**rpsC (Small ribosomal subunit protein uS3), Francisella tularensis**

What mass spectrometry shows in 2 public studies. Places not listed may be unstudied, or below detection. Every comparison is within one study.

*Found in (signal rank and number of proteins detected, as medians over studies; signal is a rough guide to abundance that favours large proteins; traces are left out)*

cultured cells: #29 of 1300 (1 study)

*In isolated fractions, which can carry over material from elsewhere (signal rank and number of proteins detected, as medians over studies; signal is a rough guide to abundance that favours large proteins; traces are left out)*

cultured cells, membranes: #12 of 1100 (1 study)

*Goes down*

lpxD1 null mutant vs wild type, both at 18 °C, in membrane-enriched fraction of Francisella tularensis subsp. novicida U112 cultures: 1.9-fold (n=3)
lpxD1 null mutant vs wild type, both at 21 °C, in membrane-enriched fraction of Francisella tularensis subsp. novicida U112 cultures: 1.9-fold (n=3)
lpxD1 null mutant vs wild type, both at 25 °C, in membrane-enriched fraction of Francisella tularensis subsp. novicida U112 cultures: 1.7-fold (n=3)